== Mus musculus Csgalnact2 – Chondroitin sulfate N-acetylgalactosaminyltransferase 2 ==

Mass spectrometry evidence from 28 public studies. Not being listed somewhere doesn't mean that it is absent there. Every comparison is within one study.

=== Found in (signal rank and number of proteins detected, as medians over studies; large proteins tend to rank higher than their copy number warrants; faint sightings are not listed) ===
* blood myeloid cells [rank 760 of 6000 (1 study)]
* Ba/F3 cells [rank 2700 of 4900 (1 study)]
* bone marrow neutrophils [rank 2600 of 4100 (2 studies, 2600 to 2700)]
* lineage-negative bone marrow cells [rank 2700 of 4000 (1 study)]
* AML cells [rank 3600 of 5600 (1 study)]
* embryonic fibroblasts [rank 4700 of 8800 (1 study)]
* lung [rank 4300 of 7300 (4 studies, 3800 to 5100)]
* lung fibroblasts [rank 4600 of 7100 (1 study)]
* bone marrow inflammatory monocytes [rank 4600 of 6700 (1 study)]
* fibroblasts [rank 5100 of 7900 (1 study)]
* bone marrow-derived macrophages [rank 5000 of 7800 (1 study)]
* pancreas [rank 5300 of 7900 (1 study)]
* spinal cord macrophages [rank 5500 of 8400 (1 study)]
* blood progenitor cells [rank 5500 of 8300 (1 study)]
* thoracic aorta [rank 5500 of 7900 (1 study)]

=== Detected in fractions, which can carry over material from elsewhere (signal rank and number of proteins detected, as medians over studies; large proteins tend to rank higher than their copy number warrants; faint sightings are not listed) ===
* bone marrow, membranes [rank 1500 of 8500 (1 study)]

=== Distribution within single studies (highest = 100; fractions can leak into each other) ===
* heart 100, lung 20, bone marrow 19

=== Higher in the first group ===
* splenic follicular B cells from mice, sorted and activated in culture with anti-IgM and IL-4 for 24 h | Myc knockout vs control | 2.7× (n=3)
* mouse Ba/F3 cells expressing FLT3-ITD with the insertion in the juxtamembrane domain | quizartinib (24 h) vs untreated | 2.3× (n=4)
* mouse EPP2 pancreatic cancer cells with doxycycline-induced Cas9 | Elp3 knockout vs control, both with 50 nM rapamycin | 2.6× (n=5)
* mouse EPP2 pancreatic cancer cells with doxycycline-induced Cas9 | 50 nM rapamycin (40 h) vs DMSO in Elp3 knockout cells | 2.1× (n=5)
* medium conditioned for 24 h by gonadal white adipose tissue adipocytes from high-fat-diet-fed mice | medium from Atg7 knockout adipocytes vs medium from wild type adipocytes, both on high-fat diet | 1.5× (n=4)
* neutrophils differentiated from mouse Hoxb8 cells for 4 days vs mouse Hoxb8 cell-derived progenitors, before differentiation | day 4 neutrophils vs day 0 progenitors, control cells | 2.1× (n=3)

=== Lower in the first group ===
* primary B cells from mouse lymph nodes | activated vs naive | quantified only in Naive (n=3)
* B cells purified from lymph nodes of adult C57BL/6 mice | anti-CD40 + IL-4 (40 h) vs naive | 3.1× (n=3)
* B cells purified from lymph nodes of adult C57BL/6 mice | anti-IgM + anti-CD40 (40 h) vs naive | quantified only in naive (n=3)
* B cells purified from lymph nodes of adult C57BL/6 mice | anti-IgM + anti-CD40 + IL-4 (40 h) vs naive | 2.1× (n=3)
* B cells purified from lymph nodes of adult C57BL/6 mice | anti-IgM + IL-4 (40 h) vs naive | 2.2× (n=3)
* FACS-sorted blood progenitor cells from mice | GATA-2 -77 enhancer mutant vs wild type | 2.8× (n=3)
* membrane fraction of bone marrow cells from INR leukemic mice co-cultured with bone marrow endothelial cells | Compound 27 Elovl1 inhibitor (7 days) vs vehicle | 1.6× (n=3)
* Ly6C-high CD11b-low monocytes (homeostatic osteoclast precursors) sorted from bone marrow of mice | chronic inflammation vs control, in CD11b-low precursors | 1.6× (n=4)
* duodenum of adult MCPT5Cre x ST2f/f mast cell ST2 conditional knockout mice | Hpb infection (day 14) vs naive, in mast cell ST2 cKO mice | 6.5× (n=4)

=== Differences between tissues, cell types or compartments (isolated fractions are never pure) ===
* extracellular vesicles from mouse 4T1 breast cancer cells | MoVes vs small EVs | 6.2× higher (n=3)
* extracellular vesicles from mouse 4T1 breast cancer cells | MoVes vs large EVs | 4.8× higher (n=3)